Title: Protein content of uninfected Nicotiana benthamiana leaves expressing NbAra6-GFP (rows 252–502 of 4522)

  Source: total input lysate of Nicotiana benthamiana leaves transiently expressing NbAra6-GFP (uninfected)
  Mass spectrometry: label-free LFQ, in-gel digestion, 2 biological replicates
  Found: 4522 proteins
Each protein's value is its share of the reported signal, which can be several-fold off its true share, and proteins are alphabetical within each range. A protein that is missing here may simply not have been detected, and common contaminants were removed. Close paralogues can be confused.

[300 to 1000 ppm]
  NbD000378.1 – Partial, chlorophyll a-b binding protein 40, chloroplastic-like (XP_009795316.1)
  NbD000822.1 – malate dehydrogenase, chloroplastic isoform X1 (XP_019230288.1)
  NbD000972.1 – 60S ribosomal protein L27 (XP_019253294.1)
  NbD001126.1 – major allergen Pru ar 1-like (XP_019263557.1)
  NbD001203.1 – pathogenesis-related protein 1B (XP_016487756.1)
  NbD003032.1 – putative glucose-6-phosphate 1-epimerase (XP_016462696.1)
  NbD003559.1 – probable plastid-lipid-associated protein 6, chloroplastic (XP_009802070.1)
  NbD003945.1 – farnesyl pyrophosphate synthase 1-like (XP_019247056.1)
  NbD004915.1 – ylmG homolog protein 1-2, chloroplastic-like (XP_016449816.1)
  NbD005117.1 – ribosomal protein S14 (plastid) (NP_054495.1)
  NbD005190.1 – eukaryotic translation initiation factor 5A-2 (XP_016504267.1)
  NbD005348.1 – hypersensitive-induced response protein 1-like (XP_016471971.1)
  NbD005404.1 – monothiol glutaredoxin-S10-like isoform X2 (XP_016492605.1)
  NbD005638.1 – skin secretory protein xP2-like (XP_016507746.1)
  NbD006133.1 – uncharacterized protein LOC109224789 (XP_019244857.1)
  NbD006492.1 – ADP,ATP carrier protein, mitochondrial (XP_009760860.1)
  NbD006552.1 – uroporphyrinogen decarboxylase, chloroplastic-like isoform X1 (XP_016443353.1)
  NbD006996.1 – ATP-dependent zinc metalloprotease FTSH, chloroplastic (XP_016485203.1)
  NbD007122.1 – 50S ribosomal protein L24, chloroplastic (XP_019230284.1)
  NbD007222.1 – ferredoxin-thioredoxin reductase, variable chain-like (XP_016508304.1)
  NbD007982.1 – isocitrate dehydrogenase
  NbD008766.1 – Partial, 50S ribosomal protein L18, chloroplastic-like (XP_016513954.1)
  NbD009331.1 – fructose-1,6-bisphosphatase, cytosolic (XP_009622282.1)
  NbD009445.1 – probable L-ascorbate peroxidase 6, chloroplastic isoform X1 (XP_016469841.1)
  NbD010286.1 – ATP synthase subunit epsilon, mitochondrial (XP_019259477.1)
  NbD010426.1 – CBS domain-containing protein CBSX3, mitochondrial-like (XP_016442054.1)
  NbD010600.1 – tubulin beta-1 chain (XP_019266847.1)
  NbD010683.1 – chlorophyll a-b binding protein 8, chloroplastic (XP_016494434.1)
  NbD010721.1 – dihydrolipoyl dehydrogenase, mitochondrial-like (XP_016502929.1)
  NbD011520.1 – 40S ribosomal protein S17-like (XP_016461056.1)
  NbD012017.1 – chlorophyll a-b binding protein 8, chloroplastic (XP_019226359.1)
  NbD012563.1 – ras-related protein RABA1f-like (XP_019239925.1)
  NbD013350.1 – glycerate dehydrogenase (XP_009782769.1)
  NbD013365.1 – V-type proton ATPase subunit B2-like (XP_019235987.1)
  NbD013449.1 – photosystem II 10 kDa polypeptide, chloroplastic-like (XP_016483449.1)
  NbD014316.1 – triosephosphate isomerase, chloroplastic-like (XP_009788094.1)
  NbD014322.1 – peptidyl-prolyl cis-trans isomerase-like (XP_016470413.1)
  NbD014817.1 – annexin D2-like (XP_019249858.1)
  NbD014898.1 – 40S ribosomal protein S9-2-like (XP_009779308.1)
  NbD015090.1 – serine protease inhibitor 1-like (XP_019233492.1)
  NbD015306.1 – eukaryotic initiation factor 4A-14 (XP_019265460.1)
  NbD015505.1 – uncharacterized protein LOC109226560 (XP_019246894.1)
  NbD015780.1 – probable plastid-lipid-associated protein 4, chloroplastic (XP_019252406.1)
  NbD015840.1 – 60S ribosomal protein L7a-2 (XP_016502748.1)
  NbD016876.1 – uncharacterized protein LOC109223617 (XP_019243543.1)
  NbD016943.1 – 60S ribosomal protein L13-2-like (XP_019225018.1)
  NbD017336.1 – photosystem I reaction center subunit V, chloroplastic-like (XP_016472110.1)
  NbD017495.1 – Partial, 30S ribosomal protein S20, chloroplastic-like (XP_009789256.1)
  NbD017819.1 – thylakoid membrane protein slr0575-like (XP_016501837.1)
  NbD017832.1 – thylakoid lumenal 29 kDa protein, chloroplastic (XP_009804172.1)
  NbD018307.1 – Aminocyclopropanecarboxylate oxidase (BAR72291.1)
  NbD018578.1 – nucleoside diphosphate kinase 1-like isoform X2 (XP_019259291.1)
  NbD018994.1 – probable phospholipid hydroperoxide glutathione peroxidase (XP_016473192.1)
  NbD019050.1 – 14-3-3-like protein C (XP_019247203.1)
  NbD019202.1 – glutamate-1-semialdehyde 2,1-aminomutase, chloroplastic (XP_009789880.1)
  NbD019370.1 – probable aquaporin PIP-type pTOM75 (XP_019241188.1)
  NbD019576.1
  NbD020138.1 – peptidyl-prolyl cis-trans isomerase CYP38, chloroplastic (XP_019225382.1)
  NbD020285.1 – ATP synthase subunit gamma, mitochondrial-like (XP_016442589.1)
  NbD020349.1 – uncharacterized protein LOC104245598 (XP_009799518.1)
  NbD020850.1 – 40S ribosomal protein S15-like (XP_019267579.1)
  NbD021471.1 – 60S ribosomal protein L21-1-like (XP_019231584.1)
  NbD021567.1 – GTP-binding nuclear protein Ran-A1 (XP_019223512.1)
  NbD022177.1 – 50S ribosomal protein L15, chloroplastic (XP_019257292.1)
  NbD022240.1 – elongation factor 1-beta-like (XP_019232881.1)
  NbD023822.1 – mitochondrial phosphate carrier protein 3, mitochondrial-like (XP_016455550.1)
  NbD024615.1 – ATP synthase subunit O, mitochondrial-like (XP_016495040.1)
  NbD024654.1 – thioredoxin-like protein CDSP32, chloroplastic (XP_016471713.1)
  NbD024824.1 – magnesium protoporphyrin IX methyltransferase, chloroplastic (XP_019231615.1)
  NbD025659.1 – thylakoid lumenal 16.5 kDa protein, chloroplastic (XP_009758338.1)
  NbD025766.1 – nuclear transport factor 2-like (XP_019240984.1)
  NbD025912.1 – nucleoid-associated protein At4g30620, chloroplastic-like (XP_019246758.1)
  NbD026150.1 – 40S ribosomal protein S26-3-like (XP_019236487.1)
  NbD026234.1 – acyl carrier protein 1, chloroplastic-like (XP_016465423.1)
  NbD026383.1 – psbP domain-containing protein 6, chloroplastic-like (XP_016502541.1)
  NbD026497.1 – uncharacterized protein C167.05-like (XP_016491076.1)
  NbD026973.1 – 60S ribosomal protein L6-like (XP_019259840.1)
  NbD028241.1 – 50S ribosomal protein L21, chloroplastic (XP_019238813.1)
  NbD028260.1 – uncharacterized protein LOC107804369 (XP_016483745.1)
  NbD028459.1 – chloroplast stem-loop binding protein of 41 kDa a, chloroplastic (XP_019225509.1)
  NbD028560.1 – aldehyde dehydrogenase family 2 member B4, mitochondrial-like isoform X1 (XP_019264496.1)
  NbD028652.1 – 40S ribosomal protein S25 (XP_019252409.1)
  NbD029214.1 – cytochrome b-c1 complex subunit 8-like (XP_016470030.1)
  NbD029254.1 – 40S ribosomal protein S8-like (XP_019251802.1)
  NbD030003.1 – Partial, 40S ribosomal protein S7-like (XP_009784650.1)
  NbD030387.1 – peptidyl-prolyl cis-trans isomerase CYP37, chloroplastic isoform X1 (XP_019257075.1)
  NbD030400.1 – acetoacetyl-coenzyme A thiolase (BAR94039.1)
  NbD030669.1 – 60S ribosomal protein L32-1 (XP_019239537.1)
  NbD031585.1 – sedoheptulose-1,7-bisphosphatase, chloroplastic-like (XP_019259709.1)
  NbD031941.1 – 30S ribosomal protein 2, chloroplastic-like (XP_016476267.1)
  NbD032406.1 – uncharacterized protein LOC107829709 (XP_016512661.1)
  NbD032554.1 – S-norcoclaurine synthase 1-like (XP_016514972.1)
  NbD033119.1 – peroxiredoxin-2E-2, chloroplastic-like (XP_016508784.1)
  NbD033789.1 – 30S ribosomal protein S10, chloroplastic-like (XP_016498634.1)
  NbD033828.1 – 40S ribosomal protein S11 (XP_016461708.1)
  NbD034110.1 – 60S ribosomal protein L35 (XP_009758088.1)
  NbD034454.1 – 60S ribosomal protein L30-like (XP_019265245.1)
  NbD034666.1 – alpha-tubulin 6 (ALH22047.1)
  NbD034741.1 – 40S ribosomal protein S30 (XP_019254765.1)
  NbD035443.1 – 50S ribosomal protein L19, chloroplastic-like (XP_019252441.1)
  NbD035657.1 – photosystem II repair protein PSB27-H1, chloroplastic-like (XP_016516160.1)
  NbD036415.1 – uncharacterized protein ycf39-like isoform X1 (XP_016507639.1)
  NbD036670.1 – kunitz trypsin inhibitor 2-like (XP_019244706.1)
  NbD037457.1 – fructose-bisphosphate aldolase, cytoplasmic isozyme 1 isoform X1 (XP_016454392.1)
  NbD037916.1 – ribosomal protein L2 (plastid) (NP_054577.1)
  NbD038738.1 – L-ascorbate peroxidase 3, peroxisomal (XP_019260746.1)
  NbD038883.1 – Partial, uncharacterized protein LOC104118078 (XP_009627555.2)
  NbD039096.1 – peptidyl-prolyl cis-trans isomerase FKBP16-3, chloroplastic (XP_019231116.1)
  NbD039357.1 – 40S ribosomal protein S19-3-like (XP_019256164.1)
  NbD039430.1 – soluble inorganic pyrophosphatase 6, chloroplastic-like (XP_016449362.1)
  NbD039792.1 – endochitinase A (XP_016432348.1)
  NbD039977.1 – 50S ribosomal protein L27, chloroplastic (XP_016467311.1)
  NbD040332.1 – protein PROTON GRADIENT REGULATION 5, chloroplastic-like (XP_016456738.1)
  NbD041017.1 – uncharacterized protein LOC104105385 (XP_009611969.1)
  NbD041089.1 – ras-related protein RABB1c isoform X1 (XP_016495893.1)
  NbD041880.1 – mitochondrial pyruvate carrier 1 isoform X1 (XP_019252301.1)
  NbD042020.1 – 60S ribosomal protein L10a-1-like (XP_019231232.1)
  NbD042021.1 – cytochrome b-c1 complex subunit 9-like (XP_019223709.1)
  NbD042406.1 – glyceraldehyde-3-phosphate dehydrogenase, cytosolic (XP_019247364.1)
  NbD042901.1 – 60S ribosomal protein L38 (XP_019230063.1)
  NbD043166.1 – protein HHL1, chloroplastic (XP_019254439.1)
  NbD043610.1 – osmotin (XP_016464912.1)
  NbD044082.1 – Partial, glycine-rich RNA-binding protein-like (XP_019235651.1)
  NbD044262.1 – superoxide dismutase
  NbD044310.1 – enoyl-[acyl-carrier-protein] reductase
  NbD044334.1 – 60S ribosomal protein L35a-3 (XP_019245299.1)
  NbD044553.1 – uncharacterized protein LOC107798474 (XP_016476969.1)
  NbD044725.1 – 30S ribosomal protein S1, chloroplastic-like (XP_016478645.1)
  NbD044918.1 – proteinase inhibitor I-B-like (XP_016467979.1)
  NbD045330.1 – 60S ribosomal protein L23a-like (XP_019233803.1)
  NbD045659.1 – universal stress protein PHOS32-like (XP_019235829.1)
  NbD045665.1 – 60S ribosomal protein L37a (XP_019264119.1)
  NbD045703.1 – 60S ribosomal protein L4-1-like (XP_019260574.1)
  NbD046117.1 – Partial, glutathione S-transferase DHAR3, chloroplastic (XP_016448497.1)
  NbD046449.1 – pathogenesis-related protein STH-2-like (XP_019242555.1)
  NbD046539.1 – 60S ribosomal protein L7-2-like (XP_016508538.1)
  NbD047372.1 – ATP-dependent Clp protease proteolytic subunit 5, chloroplastic-like (XP_019260407.1)
  NbD047667.1 – 20 kDa chaperonin, chloroplastic-like (XP_016489864.1)
  NbD047912.1 – developmentally-regulated plasma membrane polypeptide (AJR22360.1)
  NbD048058.1 – 60S ribosomal protein L18a-like (XP_019227926.1)
  NbD048340.1 – Partial, fruit protein pKIWI502-like (XP_016440667.1)
  NbD048439.1 – 50S ribosomal protein L28, chloroplastic (XP_019267792.1)
  NbD048843.1 – V-type proton ATPase subunit E-like (XP_016453835.1)
  NbD049018.1 – 14-3-3 protein 9-like isoform X1 (XP_019234881.1)
  NbD049185.1 – CDGSH iron-sulfur domain-containing protein NEET-like (XP_016483008.1)
  NbD049621.1 – ribosomal protein S2 (plastid) (NP_054485.1)
  NbD050467.1 – ribosome-binding factor PSRP1, chloroplastic-like (XP_016459845.1)
  NbD051029.1 – glutaredoxin (XP_016504903.1)
  NbD051364.1 – D-glycerate 3-kinase, chloroplastic-like (XP_016496072.1)
  NbD051632.1 – peptidyl-prolyl cis-trans isomerase FKBP13, chloroplastic-like (XP_016509102.1)
  NbD051974.1 – 60S ribosomal protein L15 (XP_019243317.1)
  NbD051978.1 – 30S ribosomal protein S17, chloroplastic (XP_009592771.1)
  NbD052126.1 – 40S ribosomal protein S24-1 (XP_019259789.1)
  NbD052193.1 – ferredoxin (XP_016456381.1)
  NbD052623.1 – translationally-controlled tumor protein homolog (XP_019254433.1)
  NbD052813.1 – uncharacterized protein LOC109207633 (XP_019226129.1)
  NbE03053722.1 – aconitate hydratase, cytoplasmic-like (XP_016433016.1)
  NbE03054430.1 – protein plastid transcriptionally active 16, chloroplastic (XP_019233593.1)
  NbE03056927.1 – probable ATP synthase 24 kDa subunit, mitochondrial (XP_016487066.1)
  NbE03058951.1 – phosphopantothenate--cysteine ligase 2-like (XP_016503962.1)
  NbE03060435.1 – basic transcription factor 3-like (XP_016475639.1)
  NbE03060837.1 – 50S ribosomal protein L4, chloroplastic (XP_019249727.1)
  NbE03061025.1 – PLAT domain-containing protein 3-like (XP_019235983.1)
  NbE03061068.1 – superoxide dismutase
  NbE05063476.1 – chloroplast photosystem II 22 kDa component (ABC59515.1)
  NbE05064499.1 – guanine nucleotide-binding protein subunit beta-like protein (XP_016474111.1)
  NbE05064545.1 – ribosomal protein S11 (plastid) (NP_054533.1)
  NbE05064547.1 – ribosomal protein S8 (plastid) (NP_054534.1)
  NbE05065916.1 – ATP-dependent zinc metalloprotease FTSH 2, chloroplastic (XP_018624755.1)
  NbE05065948.1 – 60S acidic ribosomal protein P2A-like (XP_009624065.1)
  NbE05066490.1 – ribosomal protein L23 (plastid) (NP_054576.1)
  NbE05067944.1 – peptide methionine sulfoxide reductase A1-like (XP_016487045.1)
  NbE05068158.1 – ribosomal protein L22 (plastid) (NP_054538.1)
  NbE05068538.1 – chloroplast PsbO2 precursor (AFH57998.1)
  NbE44070342.1 – 3-oxoacyl-[acyl-carrier-protein] reductase 4-like (XP_019247362.1)
  NbE44070796.1 – monodehydroascorbate reductase (XP_016455903.1)
  NbE44072119.1 – thioredoxin X, chloroplastic (XP_019261089.1)
  NbE44072748.1 – 50S ribosomal protein L17, chloroplastic (XP_019248241.1)
  NbE44073618.1 – superoxide dismutase
  NbE44074653.1 – wound-induced protein WIN1 (XP_009610436.1)

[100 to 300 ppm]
  NbD000767.1 – 60S ribosomal protein L23a (XP_019250574.1)
  NbD000821.1 – geranylgeranyl reductase (CAE47826.1)
  NbD002659.1 – uncharacterized protein LOC107803270 (XP_016482441.1)
  NbD004378.1 – Partial, uncharacterized protein LOC109221914 (XP_019241890.1)
  NbD005345.1 – plasma membrane ATPase 2 (XP_016457714.1)
  NbD005868.1 – annexin D5-like (XP_016459347.1)
  NbD006024.1 – developmentally-regulated plasma membrane polypeptide (AJR22360.1)
  NbD008071.1 – 60S ribosomal protein L26-1-like (XP_019223883.1)
  NbD008367.1 – fructose-bisphosphate aldolase 1, chloroplastic-like (XP_019254826.1)
  NbD008928.1 – formate dehydrogenase, mitochondrial (XP_019225336.1)
  NbD009316.1 – 60S ribosomal protein L5 (XP_019259554.1)
  NbD009385.1 – carbonic anhydrase 2-like isoform X1 (XP_016503050.1)
  NbD010074.1 – caffeic acid 3-O-methyltransferase (XP_016465165.1)
  NbD011231.1 – uncharacterized protein LOC109205425 (XP_019223682.1)
  NbD012056.1 – peroxiredoxin-2F, mitochondrial-like (XP_016480998.1)
  NbD012059.1 – glucose-1-phosphate adenylyltransferase large subunit 3, chloroplastic/amyloplastic-like (XP_016486137.1)
  NbD012256.1 – rhodanese-like domain-containing protein 14, chloroplastic (XP_016439658.1)
  NbD012284.1 – UTP--glucose-1-phosphate uridylyltransferase (XP_019236048.1)
  NbD012685.1 – glucose-1-phosphate adenylyltransferase small subunit, chloroplastic/amyloplastic-like (XP_016449685.1)
  NbD014174.1 – uncharacterized protein At1g32220, chloroplastic isoform X1 (XP_019257506.1)
  NbD014363.1 – 60S ribosomal protein L24-like (XP_019224405.1)
  NbD016960.1 – probable 60S ribosomal protein L14 (XP_019250092.1)
  NbD017574.1 – 3-hydroxyacyl-[acyl-carrier-protein] dehydratase FabZ-like (XP_016512868.1)
  NbD018122.1 – presequence protease 1, chloroplastic/mitochondrial-like (XP_019256678.1)
  NbD019504.1 – thioredoxin-1-like (XP_016469231.1)
  NbD020124.1 – heme-binding protein 2-like (XP_016458361.1)
  NbD023030.1 – 40S ribosomal protein S12-like (XP_019235061.1)
  NbD024919.1 – 2-methyl-6-phytyl-1,4-hydroquinone methyltransferase, chloroplastic-like (XP_016448275.1)
  NbD024925.1 – Partial, uncharacterized protein LOC109240988 (XP_019263228.1)
  NbD028041.1 – probable glutathione S-transferase (XP_016459398.1)
  NbD032416.1
  NbD032652.1 – phosphoglycerate kinase, cytosolic-like (XP_019247706.1)
  NbD032660.1 – 60S ribosomal protein L22-3 (XP_019260603.1)
  NbD033374.1 – adenosine kinase 2 (XP_016514644.1)
  NbD033424.1 – uncharacterized protein LOC109206053 (XP_019224368.1)
  NbD033544.1 – NADH dehydrogenase [ubiquinone] 1 alpha subcomplex subunit 2-like (XP_016452787.1)
  NbD036051.1 – NHL repeat-containing protein 2 (XP_009790946.1)
  NbD036321.1 – 60S ribosomal protein L8-like (XP_019224285.1)
  NbD036388.1 – protease Do-like 1, chloroplastic (XP_019237479.1)
  NbD037394.1 – defensin-like protein 2 (ANF06977.1)
  NbD038231.1 – 60S ribosomal protein L13a-4-like (XP_016459960.1)
  NbD039711.1 – phosphomannomutase (XP_016472140.1)
  NbD040462.1 – V-type proton ATPase subunit F-like (XP_019267125.1)
  NbD041402.1 – probable glutathione S-transferase (XP_009789711.1)
  NbD042453.1 – porphobilinogen deaminase, chloroplastic-like (XP_016442582.1)
  NbD042484.1 – Partial, photosystem II protein VI (plastid) (NP_054516.1)
  NbD042875.1 – 29 kDa ribonucleoprotein A, chloroplastic isoform X1 (XP_009596608.1)
  NbD043692.1 – uncharacterized protein LOC109237744 (XP_019259645.1)
  NbD044203.1 – ruBisCO large subunit-binding protein subunit beta, chloroplastic-like (XP_019238318.1)
  NbD044473.1 – uncharacterized protein LOC107805303 isoform X1 (XP_016484796.1)
  NbD044885.1 – oxygen-dependent coproporphyrinogen-III oxidase, chloroplastic (XP_009793819.1)
  NbD044898.1 – sedoheptulose-1,7-bisphosphatase, chloroplastic-like (XP_016450781.1)
  NbD044911.1 – 5-methyltetrahydropteroyltriglutamate--homocysteine methyltransferase-like (XP_019260928.1)
  NbD045159.1 – cinnamoyl-CoA reductase 2-like (XP_019265946.1)
  NbD046197.1 – 40S ribosomal protein S21-like (XP_019223972.1)
  NbD047427.1 – V-type proton ATPase subunit D-like (XP_019245253.1)
  NbD047969.1 – 60S acidic ribosomal protein P2-1-like (XP_016445697.1)
  NbD049769.1 – uncharacterized protein LOC109213278 (XP_019232605.1)
  NbD050959.1 – Partial, calmodulin-7-like isoform X2 (XP_016493991.1)
  NbD051257.1 – uncharacterized protein LOC109219372 (XP_019239360.1)
  NbD051708.1 – elongation factor 1-delta 1-like isoform X1 (XP_016469408.1)
  NbD051997.1 – cytochrome b6-f complex iron-sulfur subunit 2, chloroplastic (XP_016485041.1)
  NbD052521.1 – 60S ribosomal protein L39-3 (XP_019261457.1)
  NbE03054535.1 – uncharacterized protein LOC107786283 (XP_016463222.1)
  NbE03061157.1 – V-type proton ATPase subunit E (XP_019253661.1)
  NbE03061782.1 – probable NAD(P)H dehydrogenase (quinone) FQR1-like 1 (XP_019238331.1)
  NbE03062031.1 – elongation factor 1-gamma 2-like isoform X2 (XP_019256886.1)
  NbE03062337.1 – kirola-like (XP_016440471.1)
  NbE05064546.1 – ribosomal protein L36 (plastid) (YP_002720023.1)
  NbE05064871.1 – protein SPA, chloroplastic-like (XP_016472391.1)
  NbE44071374.1 – 31 kDa ribonucleoprotein, chloroplastic (XP_016444405.1)